rpsJ (Small ribosomal subunit protein uS10) in Mycobacteroides abscessus [B1MGF1]

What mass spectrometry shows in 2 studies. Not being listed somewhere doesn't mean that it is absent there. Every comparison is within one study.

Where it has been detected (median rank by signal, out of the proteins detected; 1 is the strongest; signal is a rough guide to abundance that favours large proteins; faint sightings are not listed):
- cultured cells; #40 of 2700 (1 study)

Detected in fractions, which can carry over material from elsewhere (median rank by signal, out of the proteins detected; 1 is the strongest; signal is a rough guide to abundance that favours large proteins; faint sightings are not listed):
- 16HBE14o- cells, microvesicles (Homo sapiens with Mycobacteroides abscessus); #130 of 4500 (1 study)
- cultured cells, extracellular vesicles; #19 of 89 (1 study)